Homo sapiens CCDC137 – Coiled-coil domain-containing protein 137 [Q6PK04] (entries 1 to 231 of 462)

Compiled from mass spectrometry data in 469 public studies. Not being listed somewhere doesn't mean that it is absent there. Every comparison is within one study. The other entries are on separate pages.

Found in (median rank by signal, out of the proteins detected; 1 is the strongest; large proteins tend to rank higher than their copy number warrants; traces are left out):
metastatic pancreatic ductal adenocarcinoma tumor — #680 of 7000 (1 study)
1BR3-hTERT cells — #1100 of 7400 (1 study)
NCI-H23 cells — #1100 of 6100 (2 studies, 640 to 1500)
IMR-32 cells — #880 of 3200 (1 study)
PEO1 cells — #1300 of 6300 (1 study)
OV231 cells — #1600 of 7200 (1 study)
KCNR cells — #2000 of 8700 (1 study)
VL-17A cells — #1700 of 6100 (1 study)
cancer cell lines — #1800 of 6900 (2 studies, 1200 to 2500)
KM12L4a cells — #1700 of 5600 (1 study)
1321N1 cells — #2400 of 11000 (1 study)
KYSE-270 cells — #2100 of 8300 (1 study)
KM12 cells — #1800 of 5500 (2 studies, 1700 to 1900)
Merkel cell carcinoma xenograft tumor (Homo sapiens with Mus musculus) — #2500 of 11000 (1 study)
glioma stem cells — #2400 of 8500 (2 studies, 2300 to 2600)
HMC3 cells — #2400 of 8100 (2 studies, 1300 to 3500)
pancreas — #2100 of 6200 (1 study)
NLF cells — #1600 of 3600 (1 study)
SW480 cells — #2300 of 7400 (6 studies, 2000 to 3800)
A431 cells — #2500 of 8000 (2 studies, 2400 to 2500)
SK-MEL-239 cells — #1900 of 4700 (1 study)
SK-BR-3 cells — #2100 of 5700 (2 studies, 1800 to 2400)
MD55A3 cells — #2500 of 7700 (1 study)
iPSC-derived myoblasts — #2100 of 5700 (1 study)
MAST109 cells — #2700 of 8700 (1 study)
HLE-B3 cells — #2000 of 4600 (1 study)
HMy2.C1R cells — #2600 of 7700 (1 study)
NCI-H2030 cells — #2200 of 5600 (2 studies, 1300 to 3100)
neural progenitor cells — #2500 of 7300 (3 studies, 1800 to 4800)
HCT116 cells — #2400 of 6300 (21 studies, middle half 1900 to 2800)
DLD-1 cells — #2800 of 8900 (3 studies, 2400 to 4200)
BLM cells — #2600 of 7700 (1 study)
Ramos cells — #2300 of 5700 (2 studies, 1600 to 2900)
SF188 cells — #1600 of 2800 (1 study)
HEL cells — #2300 of 5500 (1 study)
SK-N-BE(2)-C cells — #2100 of 4700 (1 study)
SK-MEL-147 cells — #2800 of 8000 (1 study)
renal proximal tubular epithelial cells (Homo sapiens with BK polyomavirus) — #2500 of 6400 (1 study)
renal proximal tubular epithelial cells — #2500 of 6400 (1 study)
trophectoderm-like cells — #2900 of 8600 (1 study)
SEM cells — #2900 of 8100 (1 study)
A549 cells — #2600 of 6900 (19 studies, middle half 2000 to 3100)
SK-OV-3 cells — #1600 of 2400 (2 studies, 660 to 2500)
NBL-S cells — #2000 of 3900 (1 study)
RKO cells — #2500 of 6100 (6 studies, 2000 to 4100)
SNU-C5 cells (Homo sapiens with Escherichia coli) — #3100 of 9100 (1 study)
embryoid bodies — #2800 of 7200 (1 study)
A549-ACE2 cells (Homo sapiens with Severe acute respiratory syndrome coronavirus 2) — #2500 of 5700 (3 studies, 2200 to 3500)
BE(2)-C cells — #2800 of 7400 (1 study)
HEK293 cells — #2800 of 7100 (28 studies, middle half 2400 to 3500)
CuFi-5 cells — #2000 of 3700 (1 study)
A375R cells — #2500 of 5600 (1 study)
tumor — #2600 of 6200 (1 study)
SK-MEL-28 cells — #2800 of 7000 (2 studies, 2100 to 3500)
colon cancer cells — #2600 of 6100 (1 study)
A549-ACE2 cells — #2600 of 5700 (3 studies, 2200 to 3200)
embryonic stem cells — #2800 of 6900 (5 studies, 1700 to 3500)
SIG-M5 cells — #2600 of 5800 (1 study)
ovarian tumor — #2900 of 7300 (1 study)
D283 Med cells — #3400 of 9600 (1 study)
Jurkat cells — #3000 of 7500 (6 studies, 2000 to 4300)
mesenchymal stem cells — #2900 of 6900 (2 studies, 2000 to 3800)
ovarian clear cell carcinoma cells — #2700 of 6100 (1 study)
pancreatic cancer cells — #2700 of 5900 (2 studies, 2600 to 2700)
HBEC3-KT cells — #2400 of 4600 (1 study)
Flp-In 293 cells — #3100 of 7700 (1 study)
osteosarcoma cells — #3000 of 7100 (1 study)
SQ20B cells — #2000 of 3200 (1 study)
SUM159PT cells — #2800 of 6400 (2 studies, 2400 to 3300)
DAOY cells — #3000 of 7000 (1 study)
SKM-1 cells — #2800 of 6000 (1 study)
MCF7 and T47D cells — #3100 of 7400 (1 study)
giant cell tumor of bone cells — #3000 of 7000 (1 study)
BeWo b30 cells — #2100 of 3400 (1 study)
SH-SY5Y cells — #3100 of 7500 (11 studies, middle half 2800 to 3800)
Huh7 cells (Homo sapiens with SARS coronavirus) — #2900 of 6500 (1 study)
OMM2.3 cells — #2100 of 3300 (1 study)
LS180 cells — #3800 of 11000 (1 study)
SD-1 cells — #2700 of 5700 (1 study)
HEK293T cells — #2800 of 6000 (24 studies, middle half 2200 to 3500)
SU.86.86 cells — #3200 of 7900 (1 study)
MEG-01 cells — #3100 of 7300 (2 studies, 2400 to 3800)
PSN1 cells — #3400 of 8900 (1 study)
MCF-7 cells — #3100 of 7400 (9 studies, middle half 2600 to 3700)
double-positive cells — #2800 of 5800 (1 study)
293T cells — #3200 of 7600 (1 study)
H460 cells — #2500 of 4800 (2 studies, 1800 to 3200)
SNU-C5 cells — #3300 of 8000 (1 study)
PLB-985 cells — #2800 of 5900 (1 study)
293T cells (Homo sapiens with Severe acute respiratory syndrome coronavirus 2) — #3200 of 7600 (1 study)
prostate cancer cells — #3400 of 8400 (2 studies, 3000 to 3700)
iPSC-derived neurons — #3200 of 7500 (2 studies, 2800 to 3600)
HepG2 cells — #3300 of 7800 (11 studies, middle half 3000 to 4100)
neurons — #2800 of 5800 (1 study)
SKOV3-IP1 cells — #2900 of 6300 (1 study)
A549 cells (Homo sapiens with Influenza A virus) — #3100 of 7100 (4 studies, 2500 to 4600)
OCI-AML2 cells — #2900 of 6100 (1 study)
EGI-1 cells — #2800 of 5800 (1 study)
T-REx-293 cells — #3100 of 7100 (2 studies, 3100 to 3200)
MDA-MB-468 cells — #3100 of 6700 (3 studies, 2500 to 3600)
SW480 and SW620 cells — #2300 of 3700 (1 study)
SW620 cells — #3100 of 6800 (3 studies, 2500 to 3200)
JeKo-1 cells — #2800 of 5500 (1 study)
A549 cells (Homo sapiens with Human adenovirus C serotype 5) — #2800 of 5600 (1 study)
RPMI 8226 cells — #2600 of 4900 (1 study)
LNCaP cells — #3300 of 7800 (2 studies, 2400 to 4300)
MDA-MB-231-LM2 cells — #2800 of 5600 (1 study)
induced pluripotent stem cells — #3300 of 7800 (13 studies, middle half 2500 to 3600)
EBC-1 cells — #3200 of 7100 (1 study)
Kasumi-1 cells — #2800 of 5200 (2 studies, 2300 to 3200)
HEL92.1.7 cells — #2900 of 5800 (1 study)
Huh7 cells (Homo sapiens with Severe acute respiratory syndrome coronavirus 2) — #3300 of 7600 (1 study)
HFFF2 cells (Homo sapiens with Human betaherpesvirus 5) — #3200 of 6800 (1 study)
A375 cells — #3000 of 6200 (9 studies, middle half 2300 to 3700)
A549 cells (Homo sapiens with Severe acute respiratory syndrome coronavirus 2) — #3000 of 6000 (2 studies, 2600 to 3400)
SK-MEL-2 cells — #3100 of 6600 (1 study)
A549-hACE2 cells (Homo sapiens with Severe acute respiratory syndrome coronavirus 2) — #3200 of 6700 (1 study)
QBI-293 cells — #3200 of 7000 (1 study)
A2780 cells — #3400 of 7600 (2 studies, 3000 to 3800)
HT-29 cells — #3500 of 8300 (4 studies, 2300 to 5100)
JSQ-3 cells — #2200 of 3300 (1 study)
MEL202 R625G-DEG cells — #3500 of 7900 (1 study)
Huh7 cells (Homo sapiens with MERS coronavirus) — #3200 of 6900 (1 study)
OVCAR-3 cells — #3600 of 8700 (2 studies, 3100 to 4100)
naive pluripotent stem cells — #2600 of 4300 (1 study)
AC16 cells (Homo sapiens with Severe acute respiratory syndrome coronavirus 2) — #2600 of 4400 (1 study)
spleen — #2200 of 3200 (1 study)
OV81.2 cells — #3300 of 7200 (1 study)
LM2 cells — #3400 of 7400 (1 study)
OCI-Ly1 cells — #3500 of 7900 (1 study)
NCI-H660 cells — #3900 of 9500 (1 study)
HAP1 cells — #3400 of 7200 (8 studies, middle half 2800 to 3800)
valve interstitial cells — #3500 of 7600 (1 study)
SK-N-BE(2) cells — #3200 of 6600 (2 studies, 2900 to 3600)
PC-3 cells — #3500 of 7500 (4 studies, 3000 to 4500)
U-937 cells — #3000 of 5800 (3 studies, 2900 to 3900)
Mast97 cells — #3700 of 8700 (1 study)
SK-N-BE(2) cells (Homo sapiens with Human alphaherpesvirus 3) — #3000 of 5600 (1 study)
BT-20 cells — #3600 of 8100 (1 study)
H4 cells — #2900 of 5100 (1 study)
ME-1 cells — #3000 of 5800 (1 study)
medulloblastoma — #3600 of 8200 (1 study)
CD4+ T cells — #3500 of 7700 (2 studies, 2900 to 4200)
A549-hACE2 cells — #3300 of 6700 (1 study)
medulloblastoma tumor — #3700 of 8300 (1 study)
gastric cancer cell lines — #3500 of 7500 (1 study)
Mono-Mac-6 cells — #3100 of 6000 (1 study)
THP-1 cells — #3200 of 6100 (6 studies, 2000 to 3700)
HFFF-TERT fibroblasts (Homo sapiens with Human betaherpesvirus 5) — #3600 of 7800 (1 study)
N/TERT-1 keratinocytes — #3400 of 6900 (1 study)
MM.1S cells — #3100 of 5600 (4 studies, 2100 to 5400)
oral squamous cell carcinoma — #2800 of 4600 (1 study)
OCI-AML3 cells — #3000 of 5200 (2 studies, 2700 to 3200)
K562 cells — #3400 of 7000 (15 studies, middle half 2900 to 4100)
TIG-3 cells — #3400 of 6700 (1 study)
OCI-AML5 cells — #3200 of 5900 (1 study)
Calu-3 cells — #3600 of 7400 (2 studies, 2900 to 4200)
Caco-2 cells — #3500 of 7100 (2 studies)
MM6 cells — #3200 of 5900 (1 study)
HaCaT cells — #3800 of 8400 (3 studies, 3800 to 4800)
iPSC-derived endothelial cells — #3400 of 6700 (1 study)
ERα-CALUX cells — #2900 of 4700 (1 study)
brain — #3300 of 6300 (1 study)
KG-1 cells — #3300 of 6000 (1 study)
HL-60 cells — #3100 of 5500 (4 studies, 2500 to 3800)
soleus muscle — #3200 of 5800 (1 study)
U-87 MG cells — #3800 of 7900 (2 studies, 2800 to 4700)
LPS141 cells — #3400 of 6600 (1 study)
SNU-423 cells — #3500 of 6600 (1 study)
bone marrow mesenchymal stem cells — #3600 of 7100 (1 study)
451Lu cells — #2700 of 4000 (1 study)
HUVEC-CS cells — #3300 of 5900 (1 study)
MIA PaCa-2 cells — #3300 of 6100 (8 studies, middle half 2900 to 3600)
HFFF2 cells — #3500 of 6700 (1 study)
NCI-H1568 cells — #3600 of 7200 (1 study)
Huh7 cells — #3700 of 7600 (7 studies, 3200 to 4900)
HEK293 Flp-In cells — #4000 of 8400 (1 study)
Caco-2 cells (Homo sapiens with Severe acute respiratory syndrome coronavirus 2) — #3400 of 6100 (2 studies)
MDA-MB-231 cells — #3300 of 5900 (17 studies, middle half 2700 to 3800)
KG-1a cells — #3400 of 6000 (1 study)
cultured breast cell line — #3700 of 6900 (1 study)
low-grade serous ovarian carcinoma cell lines — #3200 of 5500 (1 study)
fibroblasts (Homo sapiens with Human betaherpesvirus 5) — #3600 of 6900 (1 study)
RC-K8 cells — #3900 of 7800 (1 study)
22Rv1 cells — #3500 of 6200 (2 studies, 2600 to 4400)
PL-21 cells — #3400 of 5700 (1 study)
H441 cells — #3900 of 7700 (2 studies, 3600 to 4300)
MelJuSo cells — #3200 of 5000 (2 studies, 2400 to 4000)
kidney tubular epithelial cells — #4300 of 9200 (1 study)
Panc-1 cells — #3700 of 6800 (4 studies, 2200 to 4700)
CD8+ CAR-T cells — #3600 of 6400 (1 study)
NCI-H1975 cells — #4000 of 7900 (1 study)
iPSC-derived cardiomyocytes — #4200 of 8500 (2 studies, 4100 to 4200)
T47D cells — #3500 of 5900 (3 studies, 3200 to 4600)
midbrain organoids — #3600 of 6300 (1 study)
Calu-3 cells (Homo sapiens with Severe acute respiratory syndrome coronavirus 2) — #3900 of 7400 (3 studies, 3600 to 4200)
NB4 cells — #3500 of 6000 (1 study)
VCaP cells — #3900 of 7100 (1 study)
KBM-7 cells — #4000 of 7500 (1 study)
MOLT-4 cells — #3300 of 5000 (1 study)
fibroblasts (Homo sapiens with Murine respirovirus) — #3900 of 7300 (1 study)
fibroblasts — #3900 of 7300 (3 studies, 3200 to 4400)
aortic smooth muscle cells — #3300 of 5300 (1 study)
U2OS cells — #4000 of 7600 (7 studies, 2600 to 5400)
SK-N-SH cells (Homo sapiens with Severe acute respiratory syndrome coronavirus 2) — #3200 of 4600 (1 study)
induced hepatocytes — #3500 of 5900 (1 study)
T-ALL cells — #4000 of 7500 (1 study)
MOLM-13 cells — #3600 of 5800 (3 studies, 2400 to 5300)
MCF10A cells — #4000 of 7200 (5 studies, 2900 to 4900)
skin organoid epidermis — #3900 of 7100 (1 study)
AC16 cells — #3800 of 6500 (2 studies, 3700 to 3800)
luminal progenitor cells — #3600 of 5800 (1 study)
SW1990 cells — #4000 of 7000 (1 study)
NALM-6 cells — #4300 of 8100 (1 study)
pericytes (Homo sapiens with Severe acute respiratory syndrome coronavirus 2) — #3800 of 6500 (1 study)
foreskin fibroblasts — #4000 of 7200 (1 study)
A549-ACE2 cells (Homo sapiens with Severe acute respiratory syndrome-related coronavirus) — #3600 of 5700 (1 study)
bladder cancer cell lines — #3300 of 4900 (1 study)
HT-1080 cells — #3900 of 6600 (4 studies, 2700 to 4700)
lung — #4700 of 9800 (2 studies, 4000 to 5500)
UT-7 cells — #3700 of 5900 (1 study)
cancer-associated fibroblasts — #3800 of 6400 (1 study)
HaCaT cells (Homo sapiens with Human alphaherpesvirus 1) — #3700 of 5800 (1 study)
KM12C cells — #4000 of 6800 (1 study)
breast — #3700 of 5900 (1 study)
KM12SM cells — #4000 of 6700 (1 study)
T cells — #3600 of 5400 (1 study)
AGS cells — #3900 of 6400 (2 studies, 3500 to 4400)
MFM223 and MDA-MB-231 cells — #4100 of 6900 (1 study)
HEK293T cells (Homo sapiens with Severe acute respiratory syndrome coronavirus 2) — #3500 of 5200 (1 study)
HPNE cells — #3400 of 4900 (1 study)